Plasmodium falciparum PF3D7_0517700 (Eukaryotic translation initiation factor 3 subunit B)

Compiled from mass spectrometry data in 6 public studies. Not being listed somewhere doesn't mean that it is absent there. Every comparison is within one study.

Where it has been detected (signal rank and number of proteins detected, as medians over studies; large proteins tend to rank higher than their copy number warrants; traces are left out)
asexual blood stage (Plasmodium falciparum with Homo sapiens)  rank 280 of 5900 (1 study)
cultured cells  rank 230 of 3500 (3 studies, 180 to 500)
gametocytes  rank 270 of 4300 (1 study)
stage V gametocytes  rank 580 of 2300 (1 study)
cultured cells (Plasmodium falciparum with Homo sapiens)  rank 710 of 2500 (1 study)